Title: Gallus gallus XP_024997825.2 (complement component 1 Q subcomponent-binding protein, mitochondrial isoform X1)

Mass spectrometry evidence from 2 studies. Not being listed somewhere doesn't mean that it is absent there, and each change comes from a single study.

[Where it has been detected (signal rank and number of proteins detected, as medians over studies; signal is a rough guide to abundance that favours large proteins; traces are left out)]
• DF-1 cells; rank 190 of 2800 (1 study)
• DF-1 cells (Gallus gallus with Infectious bursal disease virus); rank 250 of 2900 (1 study)
• upper beak epithelium; rank 930 of 1500 (1 study)